Uncharacterized protein (CADM1) in Gallus gallus [A0A1D5P6B8]

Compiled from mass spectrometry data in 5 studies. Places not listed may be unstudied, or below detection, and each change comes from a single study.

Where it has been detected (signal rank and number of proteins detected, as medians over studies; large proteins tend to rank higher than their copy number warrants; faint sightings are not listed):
- midbrain	rank 580 of 5800 (1 study)
- brain	rank 670 of 6300 (1 study)
- blood plasma	rank 300 of 660 (1 study)
- chondrogenic micromass culture	rank 1500 of 5900 (1 study)
- liver	rank 1600 of 5300 (1 study)

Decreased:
- chondrogenic micromass cultures from chicken embryonic limb bud chondroprogenitor cells; day 15 vs day 1 of chondrogenic culture: quantified only in Day 1 (n=3)
- chondrogenic micromass cultures from chicken embryonic limb bud chondroprogenitor cells; day 6 vs day 1 of chondrogenic culture: 5.4x (n=3)